**Saccharomyces cerevisiae SPP1 – COMPASS component SPP1**

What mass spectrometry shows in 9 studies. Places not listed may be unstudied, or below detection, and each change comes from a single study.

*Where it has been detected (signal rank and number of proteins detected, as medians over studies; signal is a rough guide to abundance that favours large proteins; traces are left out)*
cultured cells; #2700 of 4000 (6 studies, 2300 to 3000)

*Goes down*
atg13 pho81 double deletion vs wild type, both under nitrogen starvation — Saccharomyces cerevisiae W303-derived yeast cells — quantified only in WT N-starved (n=3)

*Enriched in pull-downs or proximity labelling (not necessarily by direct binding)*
ALFA-tagged Lcb1 pull-down vs untagged control pull-down — anti-ALFA pull-downs from Saccharomyces cerevisiae cells — 2.3x (n=3)

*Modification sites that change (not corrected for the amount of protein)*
S2 phosphorylation (Q03012): rapamycin for 1 h vs untreated, in npr1 deletion cells — Saccharomyces cerevisiae cells grown in synthetic dextrose complete medium — 1.6x lower (n=3)